Proximity labelling of C-terminally miniTurbo-tagged SMPD4 versus mock-treated human HEK293T cells

SMPD4 is a neutral sphingomyelinase found in the endoplasmic reticulum and nuclear envelope, and its deficiency causes congenital microcephaly with cell division defects. HEK293T cells expressed SMPD4 fused at its C-terminus to miniTurbo, a fast biotin ligase that tags nearby proteins. After a short biotin pulse, these proteins were isolated on streptavidin beads. The control is mock-treated cells without a ligase construct, so it shows naturally biotinylated proteins and background bead binders.

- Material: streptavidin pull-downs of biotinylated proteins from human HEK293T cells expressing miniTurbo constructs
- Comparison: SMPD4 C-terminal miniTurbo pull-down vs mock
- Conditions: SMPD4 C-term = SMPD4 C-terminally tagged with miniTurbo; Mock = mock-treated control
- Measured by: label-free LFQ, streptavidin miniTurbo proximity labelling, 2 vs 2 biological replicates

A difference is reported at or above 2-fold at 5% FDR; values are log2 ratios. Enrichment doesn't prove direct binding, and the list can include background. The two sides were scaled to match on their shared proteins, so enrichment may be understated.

Of 1363 proteins tested, 3 were enriched.

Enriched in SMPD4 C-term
{"Gene": "SMPD4", "Protein name": "Sphingomyelin phosphodiesterase 4", "Log2 fold change": "+9.4", "Consistent replicates": "2/2", "q": "1e-05"}
{"Gene": "TMPO", "Protein name": "Lamina-associated polypeptide 2, isoforms beta/gamma", "Log2 fold change": "+5.9", "Consistent replicates": "2/2", "q": 0.004}
{"Gene": "RPAP3", "Protein name": "RNA polymerase II-associated protein 3", "Log2 fold change": "+3.7", "Consistent replicates": "2/2", "q": 0.03}

Besides the self-labelled bait, the strongest enrichment is of TMPO (LAP2 beta/gamma), an integral protein of the inner nuclear membrane, which agrees with SMPD4 sitting at the nuclear envelope. RPAP3, a co-chaperone linked to RNA polymerase II assembly, is a less obvious neighbour.